## Spata17, Spermatogenesis-associated protein 17 in Mus musculus [Q9D552]

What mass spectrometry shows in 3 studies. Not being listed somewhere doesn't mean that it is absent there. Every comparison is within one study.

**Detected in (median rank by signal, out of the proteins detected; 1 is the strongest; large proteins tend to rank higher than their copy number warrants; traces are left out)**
• round spermatids; #2600 of 6100 (2 studies, 1100 to 4000)
• peritoneal exudate cells; #2700 of 4700 (1 study)
• peritoneal mast cells; #2900 of 4700 (1 study)

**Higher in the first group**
• early diplotene vs late pachytene spermatocytes [sorted male germ cells from mouse testis]: 3.1-fold (n=3)